Probable ATP-dependent RNA helicase DDX20 (Ddx20) in Mus musculus

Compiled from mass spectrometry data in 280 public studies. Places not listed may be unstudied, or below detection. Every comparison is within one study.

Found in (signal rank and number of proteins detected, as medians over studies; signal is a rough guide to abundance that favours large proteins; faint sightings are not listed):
ML-1 cells  #780 of 7000 (1 study)
spermatogonia  #930 of 5900 (2 studies, 870 to 990)
spermatocytes  #1100 of 7000 (1 study)
round spermatids  #1100 of 6100 (2 studies, 870 to 1300)
blood progenitor cells  #1400 of 8300 (1 study)
reticulocytes  #750 of 2500 (1 study)
gastruloids  #1100 of 5000 (1 study)
B16-F10 cells  #1400 of 7400 (1 study)
embryo  #1200 of 5700 (1 study)
pluripotent stem cells  #1400 of 7000 (1 study)
head  #1300 of 5800 (1 study)
CGR8 cells  #1400 of 6000 (1 study)
embryonic stem cells  #1300 of 4900 (26 studies, middle half 1100 to 1700)
posterior presomitic mesoderm  #1600 of 7400 (1 study)
somites  #1600 of 7500 (1 study)
anterior presomitic mesoderm  #1700 of 7500 (1 study)
mIMCD-3 cells  #1400 of 5100 (2 studies, 1200 to 1600)
RIL-175 cells  #870 of 1900 (1 study)
immortalized macrophages  #1400 of 4900 (1 study)
Pfa1 cells  #1300 of 4100 (1 study)
lymph node T cells  #1700 of 7000 (1 study)
Th2 cells  #1800 of 7200 (2 studies, 1600 to 2000)
LM3 cells  #1600 of 5800 (1 study)
hepatoma cells  #2000 of 8600 (1 study)
MH22a cells  #1700 of 6300 (1 study)
neural stem cells  #1400 of 4000 (3 studies, 760 to 2000)
CD8+ T cells  #1800 of 6700 (12 studies, middle half 1600 to 2700)
LLC cells  #1600 of 5500 (1 study)
activated B cells  #2000 of 7800 (2 studies, 1900 to 2100)
Ba/F3 cells  #1600 of 4900 (3 studies, 1600 to 2400)
testis  #1800 of 5900 (7 studies, 1300 to 2700)
cytotoxic T cells  #1900 of 6600 (5 studies, 1700 to 2000)
bone marrow monocytes  #1500 of 4100 (1 study)
kidney medullary cells  #1600 of 4200 (1 study)
Th17 cells  #1700 of 4600 (2 studies, 1600 to 1800)
BV-2 cells  #1900 of 6100 (4 studies, 810 to 2300)
iKras PDAC cells  #1800 of 5100 (1 study)
BMA3.1A7 cells  #1900 of 5500 (1 study)
preCFU-E bone marrow progenitors  #1700 of 4400 (1 study)
Hepa 1-6 cells  #2300 of 7800 (1 study)
KPK cells  #1600 of 3700 (1 study)
embryonic fibroblasts  #2100 of 6400 (19 studies, middle half 1800 to 2700)
B16 cells  #2000 of 5600 (1 study)
pancreatic epithelial cells  #1900 of 5400 (1 study)
induced regulatory T cells  #1600 of 3800 (1 study)
immortalized bone marrow-derived macrophages  #1900 of 5100 (3 studies, 1800 to 2600)
MPC3 cells  #1300 of 2500 (1 study)
activated splenocytes  #1900 of 5000 (1 study)
T cells  #2200 of 6800 (2 studies, 1800 to 2600)
Pfa1 embryonic fibroblasts  #1200 of 1900 (1 study)
intestinal organoids  #2000 of 5300 (2 studies, 550 to 3400)
mini-oocytes  #2100 of 6000 (1 study)
lung tumor-derived cells  #1300 of 2000 (1 study)
leukemia stem cells  #2200 of 6100 (2 studies, 1900 to 2500)
IMG microglial cells  #2500 of 7700 (2 studies, 2400 to 2500)
MutuDC cells  #2300 of 6400 (1 study)
E0771 cells  #2300 of 6000 (1 study)
lung adenocarcinoma cells  #2200 of 5500 (1 study)
activated CD4+ T cells  #2100 of 4600 (2 studies, 1900 to 2200)
B cells  #2500 of 6800 (2 studies, 1400 to 3600)
AML12 cells  #2300 of 5600 (2 studies, 1700 to 2800)
colon epithelial cells  #2500 of 6800 (3 studies, 1200 to 3100)
preMegE bone marrow progenitors  #2000 of 4200 (1 study)
retinal progenitor cells  #2200 of 4700 (1 study)
Hoxb8 progenitor cells  #2300 of 4800 (1 study)
blastocyst  #2300 of 5100 (2 studies, 1900 to 2800)
hepatocytes  #2900 of 7700 (2 studies, 2200 to 3600)
muscle satellite cells  #1700 of 2700 (1 study)
embryo head  #2900 of 7400 (1 study)
NSC-34 cells  #2700 of 6300 (1 study)
neocortex  #2400 of 5100 (1 study)
morula  #2200 of 4300 (2 studies, 1400 to 3100)
primary myoblasts  #2600 of 6000 (1 study)
Neuro-2a cells  #2800 of 6900 (3 studies, 1800 to 3500)
muscle stem cells  #2800 of 6900 (1 study)
N9 microglia  #2800 of 6300 (1 study)
small cell lung cancer cells  #2600 of 5700 (1 study)
hematopoietic progenitor cells  #2800 of 6600 (1 study)
pancreatic cancer organoids  #2500 of 5100 (1 study)
NIH-3T3 cells  #2600 of 5700 (5 studies, 2200 to 3200)
MIN6 cells  #3200 of 8300 (1 study)
KP-1 cells  #2100 of 3600 (1 study)
fibroblasts  #2800 of 6400 (2 studies, 1600 to 4100)
lung  #3200 of 7900 (3 studies, 2400 to 6300)
AML cells  #2700 of 5600 (1 study)
MEF cells  #2600 of 5100 (1 study)
J774A.1 cells  #2800 of 5900 (1 study)
RAW264.7 cells  #2700 of 5300 (3 studies, 2200 to 2700)
cortical neurons (Mus musculus with West Nile virus)  #2600 of 4800 (1 study)
microglia  #2600 of 4900 (2 studies, 1300 to 3900)
bone marrow inflammatory monocytes  #3000 of 6700 (1 study)
tenocytes  #3000 of 6200 (1 study)
cancer-associated fibroblasts  #2800 of 5500 (1 study)
CLU177 cells  #2400 of 4100 (1 study)
podocytes  #3300 of 7400 (1 study)
bone marrow-derived macrophages  #3200 of 7100 (4 studies, 2500 to 4300)
pre-B cells  #2200 of 3100 (1 study)
bone marrow pro/pre-B cells  #2500 of 4200 (1 study)
CD4+ T cells  #3300 of 7100 (7 studies, 2100 to 4900)
T-cell blasts  #2600 of 4100 (1 study)
forebrain excitatory neurons  #2700 of 4700 (1 study)
ovary  #3600 of 7900 (1 study)
pancreatic cancer cells  #3500 of 7100 (1 study)
kidney  #3400 of 6800 (3 studies, 3000 to 4500)
C2C12 cells  #3300 of 6100 (2 studies, 2800 to 3700)
skeletal muscle  #2500 of 3700 (1 study)
embryonic cerebral cortex  #3400 of 6200 (2 studies, 3000 to 3700)
spinal cord macrophages  #4000 of 8400 (1 study)
spleen B cells  #3300 of 5900 (2 studies, 3200 to 3500)
glomeruli  #4600 of 9700 (1 study)
brain  #4100 of 7700 (4 studies, 3800 to 5300)
mast cells  #3800 of 6600 (1 study)
pericytes  #3300 of 5000 (1 study)
hippocampal neurons  #4300 of 8000 (1 study)
lung fibroblasts  #4200 of 7100 (1 study)
colon epithelium (Mus musculus with Citrobacter rodentium)  #4000 of 6300 (1 study)
intestinal epithelial cells  #4300 of 7300 (1 study)
cardiac outflow tract  #4000 of 6200 (1 study)
thymus  #4500 of 7900 (2 studies, 4300 to 4700)
macrophages  #3700 of 5500 (2 studies, 3700 to 3800)
spleen  #4600 of 8200 (6 studies, 3000 to 5600)
cerebral cortex  #4300 of 7200 (3 studies, 1700 to 5300)
colon  #5000 of 9400 (2 studies, 4500 to 5400)
liver  #4200 of 6800 (14 studies, middle half 3500 to 4600)
cortical neurons  #3800 of 5500 (3 studies, 3100 to 4800)
pancreas  #4400 of 7400 (2 studies, 4200 to 4700)
bone marrow  #4500 of 7600 (2 studies, 4400 to 4700)
γδT17 cells  #4100 of 6100 (1 study)
cortical astrocytes  #4300 of 6500 (1 study)
hypothalamus  #4200 of 6000 (1 study)
dorsal root ganglion  #5100 of 8800 (2 studies, 4900 to 5300)
paw skin  #4500 of 6900 (2 studies, 4200 to 4800)
intestine  #4800 of 7800 (2 studies, 4300 to 5300)
femur  #4300 of 6200 (1 study)
forearm bone  #4400 of 6400 (1 study)
pancreatic islets  #4600 of 7000 (2 studies, 3500 to 5700)
prefrontal cortex  #4500 of 6400 (1 study)
small intestine  #4600 of 6900 (1 study)
spinal cord  #4700 of 6900 (1 study)
primary neurons  #5400 of 9200 (1 study)
cultured microglia  #4800 of 7000 (1 study)
striatum  #5200 of 8300 (2 studies, 4600 to 5700)
hippocampus  #4900 of 7300 (3 studies, 4300 to 5600)
visceral adipose tissue  #5700 of 8700 (1 study)
subcutaneous adipose tissue  #5700 of 8700 (1 study)
thalamus  #5800 of 8800 (1 study)

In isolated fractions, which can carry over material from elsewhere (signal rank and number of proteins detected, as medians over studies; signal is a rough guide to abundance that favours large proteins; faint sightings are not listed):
neocortex, 80S ribosomes  #290 of 2200 (1 study)
embryonic stem cells, mitotic chromosomes  #500 of 3100 (1 study)
GT1-7 cells, light organelle pellet  #800 of 3500 (1 study)
pluripotent stem cells, chromatin  #1000 of 5600 (1 study)
stem cells, chromatin  #1000 of 4600 (1 study)
embryonic stem cells, cytosol  #860 of 3300 (1 study)
embryonic stem cells, chromatin  #1200 of 4200 (3 studies, 1000 to 2000)
embryonic stem cells, nucleus  #1800 of 6700 (1 study)
bone marrow, cytoplasm  #2000 of 8000 (1 study)

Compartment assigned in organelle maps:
cytoplasm  liver
40s ribosomal subunit  E14TG2a cells
40S ribosome  E14TG2a cells

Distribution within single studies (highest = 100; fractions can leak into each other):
blastocyst 100, morula 76, 8-cell embryo 50, 4-cell embryo 48, down to MII oocytes 20
BV-2 cells 100, cultured microglia 11, microglia 10
fractions of neural stem cells: cytosol 100, whole 60, nucleus 16
fractions of 4T1 cells: motile vesicles 100, small extracellular vesicles 67, large extracellular vesicles 26, blebbisomes 19, down to 2800 g pellet 8

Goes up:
primary B cells from mouse lymph nodes, activated in culture; LPS + IL-4 stimulation vs naive: 4.7× (n=3)
primary B cells from mouse lymph nodes; activated vs naive: 2.1× (n=3)
CD19+ B cells sorted from lymph nodes of adult C57BL/6 mice; LPS and IL-4 (24 h) vs naive: 2.4× (n=3)
B cells purified from lymph nodes of adult C57BL/6 mice; anti-CD40 (40 h) vs naive: 1.6× (n=3)
B cells purified from lymph nodes of adult C57BL/6 mice; anti-CD40 + IL-4 (40 h) vs naive: 2.9× (n=3)
B cells purified from lymph nodes of adult C57BL/6 mice; anti-IgM (40 h) vs naive: 2.9× (n=3)
B cells purified from lymph nodes of adult C57BL/6 mice; anti-IgM + anti-CD40 (40 h) vs naive: 3.4× (n=3); this study has 2 more such comparisons
blastocysts from C57BL/6J female x PWK/PhJ male mice, cultured in vitro from 8-cell embryos vs full-grown oocytes of C57BL/6J female mice; blastocyst vs full-grown oocyte: quantified only in Blastocyst (n=2)
membrane fraction of bone marrow cells from INR leukemic mice cultured ex vivo; methyl beta-cyclodextrin (6 h) vs vehicle: 1.5× (n=3)
primary CD4+ T cells from mice transduced with an empty vector; CD3/CD28 activation for 48 h vs non-stimulated, empty vector: 1.5× (n=4)
CD8+ T cells from wild-type mice; CD3/CD28 stimulation for 48 h vs not stimulated, Foxk1 knockout: 3.6× (n=4)
EpCAM+ colonic epithelial cells sorted from distal colon of C57BL/6 mice; wild-type C. rodentium-attached cells (6 dpi) vs uninfected: 1.4× (n=3)
EpCAM+ colonic epithelial cells sorted from distal colon of C57BL/6 mice; CRM12 C. rodentium-attached cells (6 dpi) vs uninfected: 1.4× (n=3)
epiblast-like cells differentiated for 48 h from mouse J1 embryonic stem cells vs naive mouse J1 embryonic stem cells cultured in 2i/LIF; epiblast-like cells (48 h differentiation) vs naive embryonic stem cells, both wild type: 1.6× (n=3)
RNA-crosslinked protein interface fraction (OOPS) of mouse iKras pancreatic ductal adenocarcinoma cells; Kras G12D induction (doxycycline 24 h) vs uninduced: 1.7× (n=6)
oocyte-like cells (mini-oocytes) induced in culture from mouse embryonic stem cells vs fully grown oocytes collected from ovaries of mice; 4F mini-oocytes (day 21) vs in vivo fully grown oocytes: 5× (n=3)
oocyte-like cells (mini-oocytes) induced in culture from mouse embryonic stem cells vs fully grown oocytes collected from ovaries of mice; 8F mini-oocytes (day 21) vs in vivo fully grown oocytes: 3.7× (n=3)
mouse NIH-3T3 fibroblasts; valinomycin vs vehicle: quantified only in Valinomycin (n=3)
cultured NG2-positive pericytes from mouse skin; siRNA knockdown vs negative control siRNA: 1.6× (n=3)
sorted blood reticulocytes of mice; Ube2h conditional knockout vs wild type: 1.3× (n=3)
sorted male germ cells from mouse testis; round spermatids vs late diplotene spermatocytes: 2× (n=3)

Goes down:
primary B cells from mouse lymph nodes, activated in culture; rapamycin vs no rapamycin, both with anti-IgM + anti-CD40 + IL-4: 1.5× (n=3)
primary B cells from mouse lymph nodes; MYCi361 vs untreated, both activated: 1.6× (n=3)
brain of C57BL/6J mice; 4 weeks vs 1 week of age: 1.6× (n=9)
decellularized extracellular matrix of colon from mice; DSS colitis day 80 vs healthy: 1.6× (n=5)
EpCAM+ colonic epithelial cells sorted from distal colon of C57BL/6 mice; C. rodentium-attached vs non-attached cells, wild-type infection at 6 dpi: 1.4× (n=3)
mouse embryonic fibroblasts and early iPSC colonies during reprogramming with Yamanaka factors; CYLD-deficient vs wild-type, day 3 of reprogramming: 1.5× (n=3)
chromatin purified by SPACE from 46C mouse embryonic stem cells; 2i + LIF medium vs serum + LIF medium: 2.3× (n=2)
neutrophils differentiated from mouse Hoxb8 cells for 4 days vs mouse Hoxb8 cell-derived progenitors, before differentiation; day 4 neutrophils vs day 0 progenitors, control cells: 2.3× (n=3)
mini-gut organoids grown from mouse Lgr5+ intestinal stem cells in Matrigel; differentiated enterocyte-like state (Wnt inhibition with IWP-2) vs crypt-like state (Wnt stimulation with CHIR99021): 3.8× (n=3)
mini-gut organoids grown in Matrigel from mouse Lgr5+ intestinal stem cells; differentiated (Wnt inhibition, IWP-2) vs crypt-like (Wnt stimulation, CHIR99021): 3.8× (n=3)
mouse MH22a hepatoma cells; tirapazamine-resistant subline (kept in 5 µM tirapazamine) vs parental line: 1.4× (n=3)
oocytes isolated from mouse ovaries; postnatal day 15 vs day 10: 2.5× (n=6)
testes of adult mice; Mov10l1 conditional knockout vs littermate control: 1.7× (n=5)
testis of six-week-old male C57 mice; NHWD870 (4 mg/kg, 3 weeks) vs untreated: 1.3× (n=3)

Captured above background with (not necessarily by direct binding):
anti-FLAG pull-downs from Eif4a2-knockout mouse embryonic stem cells; FLAG-Eif4a2 isoform 1 pull-down vs empty FLAG vector: 3× (n=3)
anti-FLAG pull-downs from Eif4a2-knockout mouse embryonic stem cells; FLAG-Eif4a2 PTC pull-down vs empty FLAG vector: 2.2× (n=3)
phagosome lumen proximity-labeling pull-downs from immortalized mouse bone marrow-derived macrophages; HRP-coated E. coli phagosome labeling vs unlabeled E. coli control: quantified only in HRP E. coli (n=3)
co-immunoprecipitations from mouse N2A cells expressing HA-tagged human SFPQ variants or empty vector; wild-type SFPQ pull-down vs empty vector: 2.4× (n=4)
co-immunoprecipitations from mouse N2A cells expressing HA-tagged human SFPQ variants or empty vector; altSFPQ pull-down vs empty vector: 2.4× (n=4)
co-immunoprecipitations from mouse N2A cells expressing HA-tagged human SFPQ variants or empty vector; NLS-truncated SFPQ pull-down vs empty vector: 2.2× (n=4)
streptavidin pull-downs with biotinylated RNA oligonucleotides from lysate of mouse NSC-34 cells; Biotin-pd7SK pull-down vs scrambled Biotin-scr control: 5.5× (n=3)
nucleic acid affinity pull-downs from lysates of mouse RAW 264.7 macrophages; RNA:ISD hybrid vs single-stranded ISD DNA: 2.3× (n=4)
nucleic acid affinity pull-downs from lysates of mouse RAW 264.7 macrophages; 5' cap ssRNA vs 5' hydroxyl ssRNA: 7900× (n=4)
nucleic acid affinity pull-downs from lysates of mouse RAW 264.7 macrophages; 5' cap0 ssRNA vs 5' hydroxyl ssRNA: 21000× (n=4)
nucleic acid affinity pull-downs from lysates of mouse RAW 264.7 macrophages; 5' cap1 ssRNA vs 5' hydroxyl ssRNA: 18000× (n=4)
nucleic acid affinity pull-downs from lysates of mouse RAW 264.7 macrophages; 5' cap0 dsRNA vs 5' hydroxyl dsRNA: 1800× (n=4)
immunoprecipitates from nuclear extracts of mouse testis; anti-PRDM9 antibody IP vs rabbit serum mock IP: 280× (n=3)

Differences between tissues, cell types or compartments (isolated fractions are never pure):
extracellular vesicles from mouse 4T1 breast cancer cells; MoVes vs small EVs: 1.7× higher (n=3)
extracellular vesicles from mouse 4T1 breast cancer cells; MoVes vs large EVs: 3.4× higher (n=3)
Mus musculus nuclear extract; kidney vs liver, ZT7: 1.8× lower (n=3)
Mus musculus nuclear extract; lung vs liver, ZT7: 2.5× lower (n=3)
mouse neural stem cells; nucleus vs whole cell input: 3.6× lower (n=4)
mouse neural stem cells; nucleus vs cytosol: 6× lower (n=4)
Mus musculus T-cell blasts; exosomes vs parental cell lysate: 3.6× lower (n=3)

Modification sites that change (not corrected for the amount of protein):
S37 phosphorylation (Q9JJY4): mouse embryonic stem cells grown in SILAC medium; etoposide (0.5 µM, 4 h) vs untreated: 4.2× lower (n=2)
S472 phosphorylation (Q9JJY4): mouse Ba/F3 pro-B cells expressing JAK2; JAK2 V617F vs wild-type JAK2, both untreated: quantified only in V617F untreated (n=4)
S472 phosphorylation (Q9JJY4): mouse Ba/F3 cells expressing FLT3-ITD with the insertion in the juxtamembrane domain; quizartinib (24 h) vs untreated: 2.3× lower (n=4)
S472 phosphorylation (Q9JJY4): mouse Ba/F3 cells expressing FLT3-ITD with the insertion in the tyrosine kinase domain; quizartinib (24 h) vs untreated: 2.9× lower (n=4)
S496 phosphorylation (Q9JJY4): mouse embryonic stem cells (E14TG2a) differentiated towards epiblast-like cells; 30 min of epiblast-like cell induction vs untreated: 2.4× lower (n=4)
S496 phosphorylation (Q9JJY4): quiescent primary lung fibroblasts from mice, grown to confluence in culture; 32 °C vs 37 °C, both in 350 mOsm/l medium: 1.6× higher (n=2)
S501 phosphorylation (Q9JJY4): Erk1-knockout, Erk2-null mouse embryonic stem cells expressing analogue-sensitive Erk2 Q103A and inducible cRAF-ErT2; 4OHT induction of cRAF-ErT2 (2 h) vs non-induced, both with DMSO: 1.8× higher (n=3)
S501 phosphorylation (Q9JJY4): Erk1-knockout, Erk2-null mouse embryonic stem cells expressing analogue-sensitive Erk2 Q103A and inducible cRAF-ErT2; 1-NM-PP1 vs DMSO pretreatment, both with 4OHT induction: 2× lower (n=3)
S522 phosphorylation (Q9JJY4): mouse NMuMG mammary epithelial cells stably expressing the indicated construct; Fgfr2 lacking exon 18 overexpression vs GFP: 1.9× higher (n=4)
S568 phosphorylation (Q9JJY4): mouse 3T3-L1 adipocytes differentiated in culture; dexamethasone vs untreated, both insulin-stimulated: 2.3× lower (n=4)
S569 phosphorylation (Q9JJY4): mouse 3T3-L1 adipocytes differentiated in culture; TNF vs untreated, both insulin-stimulated: 1.5× higher (n=4)
S569 phosphorylation (Q9JJY4): mouse 3T3-L1 adipocytes differentiated in culture; dexamethasone vs untreated, both unstimulated: 1.5× lower (n=4)
S569 phosphorylation (Q9JJY4): mouse embryonic stem cells (E14TG2a) differentiated towards epiblast-like cells; 30 min of epiblast-like cell induction vs untreated: 2.7× higher (n=4)
S569 phosphorylation (Q9JJY4): mouse embryonic stem cells (E14TG2a) differentiated towards epiblast-like cells; 6 h of epiblast-like cell induction vs untreated: 3× higher (n=4)
S569 phosphorylation (Q9JJY4): mouse embryonic stem cells (E14TG2a) differentiated towards epiblast-like cells; 72 h of epiblast-like cell induction vs untreated: 2.7× higher (n=4)
S569 phosphorylation (Q9JJY4): Erk1-knockout, Erk2-null mouse embryonic stem cells expressing analogue-sensitive Erk2 Q103A and inducible cRAF-ErT2; 4OHT induction of cRAF-ErT2 (2 h) vs non-induced, both with DMSO: 2.2× higher (n=3)
S569 phosphorylation (Q9JJY4): Erk1-knockout, Erk2-null mouse embryonic stem cells expressing analogue-sensitive Erk2 Q103A and inducible cRAF-ErT2; 1-NM-PP1 vs DMSO pretreatment, both with 4OHT induction: 2× lower (n=3)
S569 phosphorylation (Q9JJY4): hippocampus of adult male C57BL/6N mice; pilocarpine-induced status epilepticus vs mock treatment, both 4 h after, diazepam given to both: 1.5× higher (n=4)
S569 phosphorylation (Q9JJY4): hippocampus of adult male C57BL/6N mice; pilocarpine-induced status epilepticus vs mock treatment, both 24 h after, diazepam given to both: 1.8× higher (n=4)
S569 phosphorylation (Q9JJY4): hippocampus of adult male C57BL/6N mice; pilocarpine-induced status epilepticus vs mock treatment, 24 h, both given diazepam: 2.6× higher (n=4)
S569 phosphorylation (Q9JJY4): quiescent primary lung fibroblasts from mice, grown to confluence in culture; 450 mOsm/l medium vs 350 mOsm/l control, both at 37 °C: 1.6× lower (n=2)
S673 phosphorylation (Q9JJY4): mouse Ba/F3 pro-B cells expressing JAK2; ruxolitinib and EPO vs EPO alone, wild-type JAK2: 1.5× higher (n=4)
S678 phosphorylation (Q9JJY4): mouse Ba/F3 pro-B cells expressing JAK2; ruxolitinib and EPO vs EPO alone, wild-type JAK2: 1.6× higher (n=4)
S678 phosphorylation (Q9JJY4): mouse Ba/F3 pro-B cells expressing JAK2 V617F; MEK inhibitor vs DMSO: 1.6× lower (n=4)
S678 phosphorylation (Q9JJY4): mouse embryonic stem cells (E14TG2a) differentiated towards epiblast-like cells; 72 h of epiblast-like cell induction vs untreated: 2.4× higher (n=4)
S679 phosphorylation (Q9JJY4): mouse 3T3-L1 adipocytes differentiated in culture; insulin (100 nM, 10 min) vs no insulin, in MPQ-treated cells: quantified only in MPQ insulin (n=4)
T470 phosphorylation (Q9JJY4): mouse Ba/F3 pro-B cells expressing JAK2; ruxolitinib and EPO vs EPO alone, wild-type JAK2: 8.6× higher (n=4)
T494 phosphorylation (Q9JJY4): mouse Ba/F3 pro-B cells expressing JAK2 V617F; Ybx1 shRNA knockdown vs non-targeting shRNA: 1.5× higher (n=4)